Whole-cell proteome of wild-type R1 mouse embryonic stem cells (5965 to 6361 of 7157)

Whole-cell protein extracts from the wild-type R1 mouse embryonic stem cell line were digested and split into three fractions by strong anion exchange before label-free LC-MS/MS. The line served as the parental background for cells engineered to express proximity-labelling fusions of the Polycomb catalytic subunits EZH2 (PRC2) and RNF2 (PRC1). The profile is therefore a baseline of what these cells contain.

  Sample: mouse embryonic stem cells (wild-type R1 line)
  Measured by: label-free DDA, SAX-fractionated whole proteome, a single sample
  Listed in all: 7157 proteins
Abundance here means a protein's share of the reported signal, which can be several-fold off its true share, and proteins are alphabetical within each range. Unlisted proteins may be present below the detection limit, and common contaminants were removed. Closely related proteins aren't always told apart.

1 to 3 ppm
Adam17 [Q9Z0F8]; Adgrl2 [Q8JZZ7]; Adss1 [P28650]; Aff1 [O88573]; Afg2b [Q3TER3]; Aifm2 [Q8BUE4]; Alkbh1 [P0CB42]; Ammecr1l [Q8JZZ6]; Amz2 [Q400C8]; Ankrd27 [Q3UMR0]; Ankrd49 [Q8VE42]; Ankrd54 [Q91WK7]; Ap3s2 [Q8BSZ2]; Ap4m1 [Q9JKC7]; Ap5b1 [Q3TAP4].
Ap5z1 [Q3U829]; Apbb2 [Q9DBR4]; Arhgap23 [Q69ZH9]; Arhgef10 [Q8C033]; Arhgef16 [Q3U5C8]; Asb3 [Q9WV72]; Asxl1 [P59598]; Atp2a3 [Q64518]; Atp9b [P98195]; Atxn7l3b [Q3UD01]; B3galnt1 [Q920V1]; Bbs4 [Q8C1Z7]; Bcl9 [Q9D219]; Bdh2 [Q8JZV9]; Bin1 [O08539].
Bloc1s2 [Q9CWG9]; Bloc1s6 [Q9R0C0]; Bola3 [Q8CEI1]; Bpgm [P15327]; Brip1 [Q5SXJ3]; Brme1 [Q6DIA7]; Caap1 [Q8VDY9]; Cab39l [Q9DB16]; Calcoco1 [Q8CGU1]; Camkk2 [Q8C078]; Cant1 [Q8VCF1]; Cbfa2t2 [O70374]; Cblb [Q3TTA7]; Ccdc127 [Q3TC33]; Ccdc134 [Q8C7V8].
Ccdc137 [Q8R0K4]; Ccdc14 [Q8K2J4]; Ccdc167 [Q9D162]; Ccdc59 [Q8R2N0]; Cdin1 [Q3U4G0]; Cdyl [Q9WTK2]; Cenpk [Q9ESN5]; Cep152 [A2AUM9]; Cep162 [Q6ZQ06]; Cep68 [Q8C0D9]; Cep76 [Q0VEJ0]; Chac2 [Q9CQG1]; Chchd1 [Q9CQA6]; Chd6 [A3KFM7]; Chtf8 [P0CG15].
Cibar1 [Q8BP22]; Cic [Q924A2]; Ciz1 [A2AN61]; Clasrp [Q8CFC7]; Cldn6/Cldn9 [Q9Z262]; Cmtm7 [Q9ESD6]; Cntrob [Q8CB62]; Coa8 [Q9CQW7]; Coq8b [Q566J8]; Cox17 [P56394]; Cox20 [Q9D7J4]; Crybg3 [Q80W49]; Cryzl2 [Q3UNZ8]; Csnk1g1 [Q8BTH8]; Cst3 [P21460].
Ctnnbip1 [Q9JJN6]; Ctsf [Q9R013]; Cutc [Q9D8X1]; Cyhr1 [Q9QXA1]; Dbf4 [Q9QZ41]; Dcaf15 [Q6PFH3]; Dcun1d2 [Q8BZJ7]; Dennd2c [Q6P9P8]; Depdc5 [P61460]; Dgat1 [Q9Z2A7]; Dgkd [E9PUQ8]; Dnaaf2 [Q8BPI1]; Dnd1 [Q6VY05]; Dnlz [Q9D113]; Dnph1 [Q80VJ3].
Dpp4 [P28843]; Dpp7 [Q9ET22]; Dvl3 [Q61062]; E2f5 [Q61502]; Ece1 [Q4PZA2]; Eef1akmt4-Ece2 [P0DPD9]; Eme1 [Q8BJW7]; Endog [O08600]; Enpp4 [Q8BTJ4]; Ephb2 [P54763]; Ercc6 [F8VPZ5]; Fahd2a [Q3TC72]; Fam193b [Q3U2K0]; Fam20b [Q8VCS3]; Fancm [Q8BGE5].
Fbrs [Q8R089]; Fbxl15 [Q91W61]; Fbxo28 [Q8BIG4]; Fbxw17 [Q8CFE8]; Fez2 [Q6TYB5]; Fgfr1 [P16092]; Fmnl2 [A2APV2]; Foxn2 [E9Q7L6]; Fstl1 [Q62356]; Fuca2 [Q99KR8]; gag-pol [Q1W5W7]; Galns [Q571E4]; Gap43 [P06837]; Garem1 [Q3UFT3]; Ggnbp2 [Q5SV77].
Ggta1 [P23336]; Gja1 [P23242]; Gk5 [Q8BX05]; Gorasp1 [Q91X51]; Gpaa1 [Q9WTK3]; Gpsm2 [Q8VDU0]; Grhl2 [Q8K5C0]; Grn [P28798]; Gstcd [Q5RL51]; Gstt1 [Q64471]; Gtdc1 [Q8BW56]; Gtf3c6 [Q9D8P7]; Gtpbp6 [Q3U6U5]; Gxylt1 [Q3UHH8]; Gzf1 [Q4VBD9].
H13 [Q861Q5]; H2-K1 [P01901]; Hdac8 [Q8VH37]; Hmbox1 [Q8BJA3]; Hrob [Q32P12]; Hspa2 [P17156]; Ift52 [Q62559]; Ift81 [O35594]; Igsf8 [Q8R366]; Ing4 [Q8C0D7]; Inip [Q3TXT3]; Ino80b [Q99PT3]; Inpp1 [P49442]; Insr [P15208]; Ip6k1 [Q6PD10].
Iqsec1 [Q8R0S2]; Ireb2 [Q811J3]; Itga9 [B8JK39]; Itpkc [Q7TS72]; Jmy [Q9QXM1]; Kank4 [Q6P9J5]; Kat2a [Q9JHD2]; Kat6a [Q8BZ21]; Kazn [Q69ZS8]; Kbtbd2 [G3X9X1]; Kbtbd7 [Q501K2]; Kctd17 [E0CYQ0]; Kdm8 [Q9CXT6]; Kiaa0753 [Q6A000]; Kics2 [Q6P1I3].
Kif21a [Q9QXL2]; Kif21b [Q9QXL1]; Klhdc3 [Q8VEM9]; Klhl12 [Q8BZM0]; Kmt2a [P55200]; Lcor [F6RGI3]; Lgr4 [A2ARI4]; Limk1 [P53668]; Lrif1 [Q8CDD9]; Lrp6 [O88572]; Lrrc31 [F6VYM1]; Lrrc8a [Q80WG5]; Lrsam1 [Q80ZI6]; Lztr1 [Q9CQ33]; Madd [A2AGQ3].
Maf1 [Q9D0U6]; Mageh1 [Q9NWG9]; Map2k6 [P70236]; Map3k20 [Q3TRG2]; Map4k1 [P70218]; Mapk4 [Q6P5G0]; Mbtps1 [Q9WTZ2]; Med22 [Q62276]; Med26 [Q7TN02]; Med7 [Q9CZB6]; Mgrn1 [Q9D074]; Mical3 [Q8CJ19]; Micu2 [Q8CD10]; Mief1 [Q8BGV8]; Mien1 [Q9CQ86].
Mier3 [Q3UHF3]; Mllt10 [O54826]; Mmp14 [P53690]; Mnt [O08789]; Mpdz [Q8VBX6]; Mras [O08989]; Mrnip [Q9D1F5]; Mrps21 [P58059]; Msrb2 [Q78J03]; Mt2 [P02798]; Mtfr1 [Q99MB2]; Mtfr2 [Q8VED8]; Mtrfr [Q80VP5]; Mul1 [Q8VCM5]; Mus81 [Q91ZJ0].
Mycn [P03966]; Myo9a [Q8C170]; Mzt1 [Q8BUR9]; Nbr1 [P97432]; Nccrp1 [G3X9C2]; Nectin3 [Q9JLB9]; Nfatc3 [P97305]; Nfkbia [Q9Z1E3]; Nhlrc3 [Q8CCH2]; Ninl [Q6ZQ12]; Nlrc4 [Q3UP24]; Nodal [P43021]; Notch1 [Q01705]; Notch2 [O35516]; Npc1 [O35604].
Nr2f6 [P43136]; Nsd3 [Q6P2L6]; Nsl1 [Q8K305]; Ntaq1 [Q80WB5]; Nus1 [Q99LJ8]; Oip5 [A2AQ14]; Oma1 [Q9D8H7]; Ormdl2 [Q9CQZ0]; Osbpl7 [A2A716]; Oxsm [Q9D404]; Panx1 [Q9JIP4]; Pcbd1 [P61458]; Pcbd2 [Q9CZL5]; Pced1b [Q8BGX1]; Pcgf1 [Q8R023].
Pdp1 [Q3UV70]; Pdzd8 [B9EJ80]; Phf12 [Q5SPL2]; Phf21a [Q6ZPK0]; Phospho2 [Q9D9M5]; Pigo [Q9JJI6]; Pik3ca [P42337]; Plb1 [Q3TTY0]; Plcd3 [Q8K2J0]; Plekho2 [Q8K124]; Pnisr [A2AJT4]; Pnma6e [A0A140LIU8]; Poc1a [Q8JZX3]; Pole4 [Q9CQ36]; Polg2 [Q9QZM2].
Polr2k [Q63871]; Ppm1j [Q149T7]; Ppp1r13b [Q62415]; Ppp2r3c [Q9JK24]; Prkdc [P97313]; Psen1 [P49769]; Psma8 [Q9CWH6]; Ptar1 [E9QAB6]; Ptp4a1 [Q63739]; Ptpmt1 [Q66GT5]; Pttg1 [Q9CQJ7]; Pusl1 [A2ADA5]; Q9CPS8 (Small membrane A-kinase anchor protein); Rab11fip5 [Q8R361]; Rab34 [Q64008].
Rab3il1 [Q8VDV3]; Rasa4 [Q6PFQ7]; Rbm47 [Q91WT8]; Rbm4b [Q8VE92]; Rbms2 [Q8VC70]; Rcbtb2 [Q99LJ7]; Reep2 [Q8VCD6]; Rft1 [Q8C3B8]; Rfx7 [F8VPJ6]; Rhpn2 [Q8BWR8]; Rimklb [Q80WS1]; Ripk2 [P58801]; Rmc1 [Q8VC42]; Rmdn1 [Q9DCV4]; Rnf141 [Q99MB7].
Rnf169 [E9Q7F2]; Rp2 [Q9EPK2]; Rrm2b [Q6PEE3]; Rtkn2 [Q14B46]; Rwdd2a [Q9D9S3]; Rwdd2b [Q99M03]; Sbf2 [E9PXF8]; Scap [Q6GQT6]; Scaper [B2RXS3]; Scrn1 [Q9CZC8]; Sdhaf4 [Q8BTE0]; Sema4b [Q62179]; Serhl [Q9EPB5]; Sesn1 [P58006]; Sesn3 [Q9CYP7].
Sh3bp5l [Q99LH9]; Sh3gl3 [Q62421]; Sh3pxd2a [O89032]; Shfl [Q8CAK3]; Shkbp1 [Q6P7W2]; Sike1 [Q9CPR7]; Slc15a1 [Q9JIP7]; Slc19a2 [Q9EQN9]; Slc25a25 [A2ASZ8]; Slc25a36 [Q922G0]; Slc27a3 [O88561]; Slc30a7 [Q9JKN1]; Slf2 [Q6P9P0]; Smim8 [Q9CQQ0]; Smtn [Q921U8].
Smyd2 [Q8R5A0]; Snrnp48 [Q9D361]; Snx16 [Q8C080]; Sort1 [Q6PHU5]; Sp2 [Q9D2H6]; Specc1l [Q2KN98]; Srd5a3 [Q9WUP4]; St14 [P56677]; Stat5b [P42232]; Stk17b [Q8BG48]; Stk3 [Q9JI10]; Sumf1 [Q8R0F3]; Supt3 [Q8BWQ2]; Surf1 [P09925]; Syn1 [O88935].
Sypl1 [O09117]; Taf12 [Q8VE65]; Tbc1d22b [Q80VE5]; Tead4 [Q62296]; Tent2 [Q91YI6]; Tex2 [Q6ZPJ0]; Tgif2 [Q8C0Y1]; Tk2 [Q9R088]; Tlcd1 [Q99JT6]; Tm7sf3 [Q9CRG1]; Tmed4 [Q8R1V4]; Tmem126b [Q9D1R1]; Tmem186 [Q9CR76]; Tmem208 [Q9CR96]; Tmem231 [Q3U284].
Tmem38b [Q9DAV9]; Tmem41b [Q8K1A5]; Tmppe [D3Z286]; Tmt1a [Q5K4Q9]; Tnfaip8 [Q921Z5]; Tnk2 [O54967]; Togaram1 [Q6A070]; Tpk1 [Q9R0M5]; Traf2 [P39429]; Trim56 [Q80VI1]; Trim59 [Q922Y2]; Triml1 [Q8BVP1]; Tsc22d2 [E9Q7M2]; Tspan14 [Q8QZY6]; Tssc4 [Q9JHE7].
Ttc21b [Q0HA38]; Ube2q2 [Q8K2Z8]; Uck1 [P52623]; Uevld [Q3U1V6]; Unkl [Q5FWH2]; Usp26 [Q99MX1]; Usp32 [F8VPZ3]; Usp54 [Q8BL06]; Vav2 [Q60992]; Vcpkmt [Q8C436]; Vma12 [Q5SYH2]; Wdr13 [Q91V09]; Wdr19 [Q3UGF1]; Wwox [Q91WL8]; Xpa [Q64267].
Ybey [Q8CAV0]; Yipf3 [Q3UDR8]; Zbtb11 [G5E8B9]; Zbtb34 [A2ATY4]; Zdhhc3 [Q8R173]; Zer1 [Q80ZJ6]; Zfand5 [O88878]; Zfp36l2 [P23949]; Zfp42 [P22227]; Zfp444 [Q8BJ97]; Zfp646 [Q6NV66]; Zfp958 [F6R9A8]; Zfyve19 [Q9DAZ9]; Zmat5 [Q9CQR5]; Znf431 [E9QAG8].
Znf48 [Q3US17]; Znf518a [B2RRF6]; Znf592 [Q8BHZ4]; Znf710 [Q3U288]; Zscan26 [Q5RJ54]; Zswim3 [Q8CFL8]; Zyg11a [A2BFL2].